# Mus musculus Med13, Mediator of RNA polymerase II transcription subunit 13 [Q5SWW4]

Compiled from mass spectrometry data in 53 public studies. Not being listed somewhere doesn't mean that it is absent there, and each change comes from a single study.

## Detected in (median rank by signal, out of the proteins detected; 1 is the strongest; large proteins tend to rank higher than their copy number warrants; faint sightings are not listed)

* primary myoblasts  #2800 of 6000 (1 study)
* MH22a cells  #3000 of 6300 (1 study)
* neocortex  #2800 of 5100 (1 study)
* hepatoma cells  #3700 of 8600 (1 study)
* B cells  #3600 of 7200 (2 studies, 2500 to 4800)
* colon epithelium (Mus musculus with Citrobacter rodentium)  #3600 of 6300 (1 study)
* preCFU-E bone marrow progenitors  #3000 of 4400 (1 study)
* colon epithelial cells  #4100 of 7300 (2 studies, 3600 to 4500)
* mIMCD3 cells  #3500 of 5400 (1 study)
* fibroblasts  #3400 of 4800 (1 study)
* embryonic fibroblasts  #4300 of 7700 (4 studies, 3600 to 5300)
* B16-F10 cells  #4200 of 7400 (1 study)
* retina  #4200 of 7300 (1 study)
* embryonic stem cells  #4200 of 7200 (1 study)
* Th2 cells  #4300 of 7200 (2 studies, 4200 to 4400)
* MutuDC cells  #4100 of 6400 (1 study)
* CD8+ T cells  #4500 of 7700 (3 studies, 1900 to 4500)
* LM3 cells  #4000 of 5800 (1 study)
* CD4+ T cells  #4400 of 7100 (1 study)
* ML-1 cells  #4400 of 7000 (1 study)
* IMG microglial cells  #4700 of 7700 (2 studies, 4300 to 5100)
* C2C12 cells  #4500 of 7200 (1 study)
* bone marrow inflammatory monocytes  #4400 of 6700 (1 study)
* microglia  #5000 of 8000 (2 studies, 4400 to 5600)
* blood progenitor cells  #5200 of 8300 (1 study)
* Hepa 1-6 cells  #5000 of 7800 (1 study)
* T cells  #5000 of 7400 (1 study)
* intestinal epithelial cells  #5000 of 7300 (1 study)
* thymus  #5200 of 8000 (1 study)
* somites  #5200 of 7800 (1 study)
* embryo head  #5100 of 7400 (1 study)
* posterior presomitic mesoderm  #5200 of 7800 (1 study)
* spinal cord stem cell cultures  #5300 of 7700 (1 study)
* anterior presomitic mesoderm  #5200 of 7500 (1 study)
* cortical neurons  #5800 of 8600 (1 study)
* glomeruli  #6300 of 9700 (1 study)

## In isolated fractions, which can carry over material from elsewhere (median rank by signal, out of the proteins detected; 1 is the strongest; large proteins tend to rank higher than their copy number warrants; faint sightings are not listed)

* C2C12 cells, nucleus  #1100 of 5800 (1 study)

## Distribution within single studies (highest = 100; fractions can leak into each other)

* fractions of neural stem cells: nucleus 100, whole 37, cytosol 26

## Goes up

* EpCAM+ colonic epithelial cells sorted from distal colon of C57BL/6 mice | wild-type C. rodentium-attached cells (6 dpi) vs uninfected | 1.4× (n=3)
* EpCAM+ colonic epithelial cells sorted from distal colon of C57BL/6 mice | CRM12 C. rodentium-attached cells (6 dpi) vs uninfected | 1.5× (n=3)
* immortalized mouse embryonic fibroblasts | Clpp knockout plus Lonp1 knockdown vs control | quantified only in CLPP KO + LONP1 KD (n=3)
* immortalized mouse embryonic fibroblasts | Lonp1 siRNA knockdown vs non-targeting siRNA, both in Clpp knockout cells | quantified only in CLPP KO + LONP1 KD (n=3)

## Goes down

* primary B cells from mouse lymph nodes, activated in culture | LPS + IL-4 stimulation vs naive | 2.7× (n=3)
* primary B cells from mouse lymph nodes | activated vs naive | 1.9× (n=3)
* cytoplasmic fraction of bone marrow cells from INR leukemic mice co-cultured with bone marrow endothelial cells | Compound 27 Elovl1 inhibitor (5 days) vs vehicle | 1.7× (n=3)
* membrane fraction of bone marrow cells from INR leukemic mice co-cultured with bone marrow endothelial cells | Compound 27 Elovl1 inhibitor (7 days) vs vehicle | 3.5× (n=3)
* cultured primary mouse mast cells | IgE, IL-4 and IL-33 vs untreated | 1.5× (n=4)

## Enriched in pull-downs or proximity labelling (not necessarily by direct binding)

* streptavidin pull-downs from mouse embryonic stem cells expressing a p300 proximity-labelling fusion | biotin-labelled p300 proximity pull-down vs no-biotin control | quantified only in Plus biotin (n=6)

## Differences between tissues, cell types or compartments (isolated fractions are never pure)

* mouse neural stem cells | nucleus vs whole cell input | 2.7× higher (n=4)
* mouse neural stem cells | nucleus vs cytosol | 3.7× higher (n=4)

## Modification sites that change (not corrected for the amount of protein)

* S1169 phosphorylation (Q5SWW4): quiescent primary lung fibroblasts from mice, grown to confluence in culture | 32 °C vs 37 °C, both in 350 mOsm/l medium | 1.5× lower (n=2)
* S893 phosphorylation (Q5SWW4): mouse 3T3-L1 adipocytes differentiated in culture | dexamethasone vs untreated, both insulin-stimulated | 1.9× lower (n=4)
* S893 phosphorylation (Q5SWW4): mouse 3T3-L1 adipocytes differentiated in culture | dexamethasone vs untreated, both unstimulated | 1.7× lower (n=4)
* S893 phosphorylation (Q5SWW4): mouse 3T3-L1 adipocytes differentiated in culture | TNF vs untreated, both unstimulated | 1.7× lower (n=4)
* T326 phosphorylation (Q5SWW4): mouse Ba/F3 pro-B cells expressing JAK2 | JAK2 V617F vs wild-type JAK2, both untreated | 1.7× higher (n=4)
* T326 phosphorylation (Q5SWW4): mouse Ba/F3 pro-B cells expressing JAK2 | ruxolitinib and EPO vs EPO alone, wild-type JAK2 | 1.8× higher (n=4)
* T329 phosphorylation (Q5SWW4): mouse Ba/F3 pro-B cells expressing JAK2 | JAK2 V617F vs wild-type JAK2, both untreated | 1.7× higher (n=4)